Choline transporter, putative (SAOUHSC_02937) in Staphylococcus aureus

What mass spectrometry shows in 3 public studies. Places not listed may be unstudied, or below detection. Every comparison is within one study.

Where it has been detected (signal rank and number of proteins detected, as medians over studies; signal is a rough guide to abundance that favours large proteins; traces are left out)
- cultured cells: #820 of 1600 (2 studies, 700 to 940)

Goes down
- monensin-resistant mutant 2 vs susceptible parent strain — Staphylococcus aureus USA300 JE2 strains grown in Mueller-Hinton broth — 1.3x (n=2)
- monensin-resistant mutant 3 vs susceptible parent strain — Staphylococcus aureus USA300 JE2 strains grown in Mueller-Hinton broth — 1.4x (n=2)
- monensin-resistant mutant 4 vs susceptible parent strain — Staphylococcus aureus USA300 JE2 strains grown in Mueller-Hinton broth — 1.5x (n=2)
- 3.13 µM I16 vs DMSO, exponential phase — Staphylococcus aureus NCTC 8325 cultures in exponential growth phase — 2.1x (n=3)